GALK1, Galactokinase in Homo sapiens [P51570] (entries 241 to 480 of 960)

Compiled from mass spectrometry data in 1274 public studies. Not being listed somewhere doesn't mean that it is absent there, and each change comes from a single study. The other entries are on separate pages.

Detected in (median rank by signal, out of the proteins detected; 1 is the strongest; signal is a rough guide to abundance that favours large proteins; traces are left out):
* ovarian carcinoma | no. 1300 of 4400 (1 study)
* H441 cells | no. 1700 of 7700 (2 studies)
* AC16 cells | no. 1600 of 6500 (2 studies, 1200 to 1900)
* temporal lobe | no. 1200 of 3800 (1 study)
* gingival fibroblasts (Homo sapiens with Human alphaherpesvirus 1) | no. 1400 of 5200 (1 study)
* SK-MEL-147 cells | no. 1700 of 8000 (1 study)
* T24 cells | no. 1500 of 5700 (3 studies, 1300 to 2300)
* midbrain organoids | no. 1600 of 6300 (1 study)
* iPSC-derived midbrain dopaminergic neurons | no. 1600 of 6800 (2 studies, 1200 to 2000)
* HEL cells | no. 1500 of 5500 (1 study)
* myoblasts | no. 880 of 2000 (1 study)
* Jurkat cells | no. 1600 of 6300 (16 studies, middle half 1400 to 1900)
* umbilical vein endothelial cells | no. 1300 of 4100 (6 studies, 1100 to 1900)
* pericytes | no. 1600 of 6500 (1 study)
* Hs68 cells | no. 680 of 1200 (1 study)
* cerebral organoids | no. 1500 of 5700 (8 studies, middle half 1400 to 2100)
* pleura | no. 1500 of 5500 (1 study)
* LS1034 cells | no. 1800 of 7900 (1 study)
* SW480 and SW620 cells | no. 1200 of 3700 (1 study)
* brainstem | no. 1300 of 4000 (1 study)
* NCI-H1975 cells | no. 1500 of 5500 (2 studies, 1200 to 1800)
* double-positive cells | no. 1500 of 5800 (1 study)
* cortical organoids | no. 1400 of 4900 (4 studies, 810 to 1900)
* LPS141 cells | no. 1600 of 6600 (1 study)
* colon | no. 1300 of 4400 (6 studies, 560 to 1800)
* 143B cells | no. 1400 of 4500 (1 study)
* colorectal adenoma | no. 1500 of 5200 (2 studies, 890 to 2000)
* skin | no. 1200 of 3400 (9 studies, middle half 980 to 1300)
* BLM cells | no. 1800 of 7700 (1 study)
* thymus | no. 1100 of 3100 (1 study)
* WM-266-4 cells | no. 1000 of 2500 (1 study)
* peripheral blood AML blasts | no. 1500 of 5500 (1 study)
* peripheral blood leukocytes | no. 1300 of 4100 (1 study)
* tear fluid | no. 1100 of 2700 (6 studies, 750 to 1300)
* ECRF24 cells | no. 1200 of 3300 (1 study)
* A549 cells (Homo sapiens with Simian adenovirus Y25 with Severe acute respiratory syndrome coronavirus 2) | no. 1600 of 6400 (1 study)
* brain | no. 1400 of 4700 (5 studies, 920 to 2700)
* iPSC-derived astrocytes (Homo sapiens with JC polyomavirus) | no. 1800 of 7600 (1 study)
* 22Rv1 cells | no. 1500 of 5100 (9 studies, middle half 1400 to 1800)
* T-ALL cells | no. 1800 of 7500 (1 study)
* glomeruli | no. 830 of 1600 (3 studies, 550 to 990)
* osteoblasts | no. 1700 of 7100 (1 study)
* UM-UC-3 cells | no. 1500 of 5200 (1 study)
* iPSC-derived myoblasts | no. 1600 of 5700 (1 study)
* RC-K8 cells | no. 1800 of 7800 (1 study)
* DKFZ-BT66 cells | no. 1600 of 5700 (1 study)
* NCI-H838 cells | no. 1200 of 3100 (1 study)
* DU145 cells | no. 1600 of 6200 (2 studies, 1600 to 1700)
* CD8+ CAR-T cells | no. 1700 of 6400 (1 study)
* KMS-34 cells | no. 1400 of 4700 (1 study)
* cardiac fibroblasts | no. 1200 of 3200 (2 studies, 1100 to 1200)
* C3A cells | no. 1200 of 3400 (1 study)
* neurons | no. 1600 of 5800 (1 study)
* KM12C cells | no. 1700 of 6800 (1 study)
* RERF-LC-KJ cells | no. 1200 of 3300 (1 study)
* pericytes (Homo sapiens with Human immunodeficiency virus 1 with Severe acute respiratory syndrome coronavirus 2) | no. 1700 of 6500 (1 study)
* OV81.2 cells | no. 1800 of 7200 (1 study)
* glioblastoma tumor | no. 1200 of 3100 (1 study)
* middle temporal gyrus | no. 1200 of 3200 (1 study)
* cancer-associated fibroblasts | no. 1700 of 6700 (2 studies, 1700 to 1800)
* kidney organoids | no. 1300 of 3800 (2 studies, 1200 to 1400)
* BT-474 cells | no. 1600 of 5800 (4 studies, 1300 to 3500)
* white matter | no. 1200 of 3100 (4 studies, 800 to 2600)
* bone marrow leukemic blasts | no. 1000 of 2200 (1 study)
* Huh7 cells | no. 1800 of 7200 (11 studies, middle half 1200 to 2700)
* K562 cells | no. 1700 of 5900 (23 studies, middle half 1200 to 2400)
* left atrium | no. 1600 of 5300 (1 study)
* peripheral blood leukemia cells | no. 1600 of 5600 (3 studies, 1500 to 1800)
* KURAMOCHI cells | no. 1500 of 5100 (1 study)
* memory T cells | no. 1600 of 5500 (1 study)
* LNCaP-abl cells | no. 940 of 1900 (1 study)
* U1 cells (Homo sapiens with Human immunodeficiency virus 1) | no. 1700 of 6400 (1 study)
* skin-derived mast cells | no. 1400 of 4100 (1 study)
* right atrium | no. 1600 of 5200 (2 studies, 1500 to 1700)
* CD4+CCR6+ T cells | no. 1500 of 5000 (1 study)
* UPMM3 cells | no. 1200 of 3200 (1 study)
* WaGa cells (Homo sapiens with Merkel cell polyomavirus) | no. 1400 of 4200 (1 study)
* pancreatic tumor | no. 1600 of 5100 (4 studies, 1200 to 2700)
* colon organoids | no. 1500 of 4800 (2 studies, 1500 to 1600)
* carotid atherosclerotic plaque | no. 1500 of 4400 (1 study)
* CD4+ CAR-T cells | no. 1600 of 5100 (1 study)
* HMEC-1 cells | no. 1300 of 3300 (1 study)
* THP-1 cells (Homo sapiens with Mycobacterium marinum) | no. 1200 of 3100 (1 study)
* PEER cells | no. 1300 of 3400 (1 study)
* sensorimotor cortex | no. 1300 of 3200 (1 study)
* 92-1 cells | no. 1200 of 2900 (1 study)
* blood neutrophils | no. 1400 of 4000 (7 studies, 460 to 2700)
* rectal cancer | no. 1400 of 4000 (1 study)
* imBMEP-A cells | no. 1300 of 3500 (1 study)
* Ishikawa cells | no. 1600 of 5400 (2 studies, 1400 to 1900)
* enteroids | no. 1800 of 6300 (1 study)
* dermal fibroblasts | no. 1600 of 5300 (8 studies, middle half 1400 to 1700)
* AsPC-1 cells | no. 1400 of 4000 (3 studies, 950 to 2200)
* KGN cells | no. 1400 of 4100 (3 studies, 1300 to 1600)
* induced hepatocytes | no. 1700 of 5900 (1 study)
* NIH:OVCAR-3 cells | no. 1600 of 4900 (1 study)
* circulating osteoprogenitor cells | no. 1200 of 2900 (1 study)
* trophectoderm-like cells | no. 2100 of 8600 (1 study)
* platelets | no. 1300 of 3500 (5 studies, 270 to 1400)
* CD8+ T cells | no. 1200 of 2900 (1 study)
* MDA-MB-468 cells | no. 1700 of 5600 (5 studies, 1200 to 3000)
* pericytes (Homo sapiens with Severe acute respiratory syndrome coronavirus 2) | no. 1800 of 6500 (1 study)
* tumor | no. 1800 of 6200 (1 study)
* naive T cells | no. 1700 of 5400 (1 study)
* CHP-212 cells | no. 990 of 1900 (1 study)
* motor cortex | no. 1300 of 3000 (1 study)
* Hep3B2.1-7 cells | no. 1800 of 6600 (1 study)
* olfactory mucosa | no. 1300 of 3300 (1 study)
* NALM-6 cells | no. 2100 of 8100 (1 study)
* P12-ICHIKAWA cells | no. 1300 of 3300 (1 study)
* differentiated neural progenitor cells | no. 1800 of 5900 (1 study)
* hESC-derived organoids | no. 1900 of 7200 (1 study)
* femoral artery | no. 1400 of 3600 (1 study)
* CCRF-CEM cells | no. 1400 of 3600 (1 study)
* anterior lens capsule | no. 1700 of 5500 (1 study)
* H9 embryonic stem cells | no. 1500 of 4600 (1 study)
* acute myeloid leukemia cells | no. 1500 of 4300 (1 study)
* SH-SY5Y cells | no. 2000 of 7500 (12 studies, middle half 1800 to 2900)
* prostate cancer organoids | no. 2000 of 7100 (1 study)
* bone marrow mesenchymal progenitor cells | no. 1400 of 3500 (1 study)
* pancreatic stroma | no. 1000 of 2000 (1 study)
* RCC4 cells | no. 1900 of 6300 (1 study)
* BT40 cells | no. 1600 of 4600 (1 study)
* dental pulp stem cells | no. 1500 of 4400 (1 study)
* HCT116 cells | no. 1800 of 5700 (29 studies, middle half 1500 to 1900)
* mitral valve | no. 1300 of 3000 (1 study)
* medulloblastoma | no. 2100 of 7700 (2 studies, 1500 to 2600)
* hTERT RPE-1 cells | no. 2000 of 7100 (3 studies, 1700 to 3000)
* oral squamous cell carcinoma | no. 1600 of 4600 (1 study)
* spleen | no. 1300 of 3200 (1 study)
* colon cancer cells | no. 1800 of 6100 (1 study)
* U2OS cells | no. 1900 of 6400 (15 studies, middle half 1500 to 2200)
* mesenchymal stem cells | no. 1900 of 6300 (3 studies, 960 to 3100)
* retinal pigment epithelium | no. 2000 of 7100 (1 study)
* NUGC cells | no. 1100 of 2200 (1 study)
* A549 cells (Homo sapiens with Human adenovirus C serotype 5) | no. 1800 of 5600 (1 study)
* IGROV1 cells | no. 1700 of 5200 (1 study)
* gastric tumor tissue immune cells | no. 970 of 1600 (1 study)
* BT-549 cells | no. 1800 of 5900 (4 studies, 1400 to 2800)
* Huh7 cells (Homo sapiens with SARS coronavirus) | no. 1900 of 6500 (1 study)
* myocardium | no. 1300 of 2800 (1 study)
* endometrium | no. 1500 of 4000 (1 study)
* SW480 cells | no. 2000 of 6700 (8 studies, middle half 1700 to 2500)
* epidermis | no. 1200 of 2400 (2 studies, 1100 to 1300)
* SK-N-SH cells (Homo sapiens with Severe acute respiratory syndrome coronavirus 2) | no. 1600 of 4600 (1 study)
* foreskin fibroblasts | no. 2000 of 7200 (1 study)
* MIA PaCa-2 cells | no. 1700 of 5200 (11 studies, middle half 1400 to 2200)
* liver sinusoidal endothelial cells | no. 2000 of 6800 (1 study)
* lung | no. 1400 of 3400 (9 studies, middle half 1100 to 1600)
* endometrial stromal cells | no. 860 of 1300 (1 study)
* transplanted colon organoids | no. 1700 of 4700 (1 study)
* outer annulus fibrosus | no. 940 of 1500 (1 study)
* HCC1937 cells | no. 1500 of 4100 (1 study)
* chorionic villi | no. 940 of 1500 (1 study)
* pancreatic islets | no. 1900 of 5800 (2 studies, 1200 to 2500)
* iris | no. 1300 of 2800 (1 study)
* bone marrow mesenchymal stromal cells | no. 1700 of 4800 (2 studies, 1600 to 1800)
* RPMI-8226 cells | no. 1700 of 4900 (3 studies, 920 to 2300)
* perirhinal cortex | no. 1700 of 4900 (1 study)
* iPSC-derived cardiomyocytes | no. 1900 of 6100 (4 studies, 1700 to 3000)
* esophagus | no. 1400 of 3400 (5 studies, 460 to 2100)
* Expi293F cells | no. 1400 of 3400 (1 study)
* WM239A cells | no. 2100 of 7200 (1 study)
* ovarian tumor | no. 2100 of 7300 (3 studies, 1500 to 2700)
* infrarenal aorta | no. 1200 of 2300 (1 study)
* LNCaP cells | no. 1900 of 6000 (7 studies, 1300 to 2900)
* Tig120 fibroblasts | no. 1400 of 3500 (1 study)
* blood platelets | no. 1200 of 2600 (4 studies, 1100 to 2200)
* VL-17A cells | no. 1900 of 6100 (1 study)
* T cells | no. 1500 of 3900 (6 studies, 830 to 2000)
* neutrophils | no. 1400 of 3200 (3 studies, 1100 to 1700)
* CD34+ bone marrow cells | no. 1600 of 4100 (1 study)
* GAMG cells | no. 2100 of 7000 (2 studies, 1400 to 2700)
* colon submucosa/wall | no. 1400 of 3000 (1 study)
* iPSC-derived retinal pigment epithelium | no. 2100 of 7600 (1 study)
* JSQ-3 cells | no. 1400 of 3300 (1 study)
* sperm | no. 1600 of 4000 (7 studies, 740 to 1800)
* aortic smooth muscle cells | no. 1800 of 5300 (1 study)
* MRC-5 cells | no. 1900 of 5900 (1 study)
* Calu-3 cells (Homo sapiens with Severe acute respiratory syndrome coronavirus 2) | no. 2100 of 7400 (4 studies, 2000 to 2300)
* SK-HEP-1 cells | no. 1500 of 3600 (1 study)
* temporal cortex | no. 1700 of 4800 (2 studies, 1300 to 2200)
* gingival crevicular fluid (Homo sapiens with microbial community) | no. 1200 of 2500 (1 study)
* OE19 cells | no. 1400 of 3200 (1 study)
* RPTEC/TERT1 cells | no. 1400 of 3300 (2 studies, 1200 to 1700)
* U251 cells | no. 1800 of 5400 (3 studies, 1600 to 1900)
* coronary artery smooth muscle cells | no. 1500 of 3600 (2 studies, 1300 to 1700)
* intestine | no. 1300 of 2600 (1 study)
* NCI-H2030 cells | no. 1900 of 5600 (2 studies, 1800 to 2000)
* mature scar | no. 950 of 1400 (1 study)
* HK-2 cells (Homo sapiens with Severe acute respiratory syndrome coronavirus 2) | no. 1700 of 4300 (1 study)
* WI-38 cells | no. 1300 of 2500 (1 study)
* pancreatic β-like cell spheroids | no. 1200 of 2400 (1 study)
* HFE cells | no. 1000 of 1700 (1 study)
* ileum | no. 1500 of 3500 (1 study)
* gastric tumor stroma | no. 1000 of 1500 (1 study)
* HMy2.C1R cells | no. 2200 of 7700 (1 study)
* QH cells | no. 1500 of 3500 (1 study)
* activated CD4+ T cells | no. 1500 of 3400 (1 study)
* skin fibroblasts | no. 1600 of 4100 (9 studies, middle half 1400 to 1800)
* SNU-423 cells | no. 2100 of 6600 (1 study)
* glioblastoma cells | no. 2000 of 6400 (5 studies, 780 to 3200)
* MO3.13 cells | no. 1300 of 2400 (2 studies, 590 to 1900)
* iPSC-derived neurons | no. 2100 of 6800 (6 studies, 990 to 4200)
* intermediate monocytes | no. 1600 of 4100 (1 study)
* thoracic aorta | no. 2100 of 6800 (1 study)
* SK-BR-3 cells | no. 1900 of 5600 (3 studies, 1400 to 1900)
* OCI-Ly1 cells | no. 2300 of 7900 (1 study)
* LGG275 astrocytoma cells | no. 1900 of 5300 (1 study)
* SW1990 cells | no. 2200 of 7000 (1 study)
* HEL92.1.7 cells | no. 2000 of 5800 (1 study)
* high-grade glioma | no. 1500 of 3500 (2 studies, 1500 to 1600)
* MDA-MB-415 cells | no. 1600 of 4000 (1 study)
* iPSC-derived cardiac cells | no. 2100 of 6800 (1 study)
* MRC-5 cells (Homo sapiens with Simian adenovirus Y25 with Severe acute respiratory syndrome coronavirus 2) | no. 2000 of 5900 (1 study)
* chronic lymphocytic leukemia cells | no. 1600 of 3800 (3 studies, 1400 to 2000)
* LOUCY cells | no. 1600 of 3600 (1 study)
* uterine fluid | no. 1300 of 2400 (1 study)
* induced regulatory T cells | no. 1500 of 3500 (1 study)
* NB1 cells | no. 2400 of 8300 (2 studies, 1600 to 3200)
* fibroblasts | no. 2100 of 6800 (5 studies, 1200 to 3600)
* podocytes | no. 1300 of 2700 (2 studies, 1200 to 1500)
* skeletal muscle fibers | no. 1300 of 2400 (4 studies, 680 to 1700)
* skeletal muscle | no. 1600 of 3700 (6 studies, 1100 to 2700)
* lung alveoli | no. 1100 of 1700 (1 study)
* HAP1 cells | no. 2200 of 7000 (12 studies, middle half 1800 to 2600)
* OVCAR-3 cells | no. 2400 of 8700 (2 studies, 1300 to 3600)
* cultured cancer cells | no. 2400 of 8300 (1 study)
* Huh7 cells (Homo sapiens with Severe acute respiratory syndrome coronavirus 2) | no. 2000 of 5900 (2 studies, 1300 to 2700)
* ARPE-19 cells | no. 2100 of 6600 (2 studies, 1500 to 2800)
* HT-29 cells | no. 2300 of 7500 (5 studies, 1800 to 3900)
* A431 cells | no. 2400 of 7900 (3 studies, 1500 to 4400)
* SK-N-BE(2) cells | no. 2100 of 6600 (2 studies, 1800 to 2500)
* gastric tumor tissue | no. 1000 of 1500 (1 study)
* MDA-MB-231 cells | no. 1900 of 4900 (30 studies, middle half 1400 to 2300)
* cytotrophoblast progenitor cells | no. 1400 of 2900 (1 study)
* thyroid gland | no. 1700 of 4100 (2 studies, 1600 to 1800)
* CHLA-266 cells | no. 1400 of 2700 (1 study)
* HFF-1 cells | no. 1800 of 4700 (4 studies, 760 to 2000)
* interventricular septum | no. 2000 of 5400 (1 study)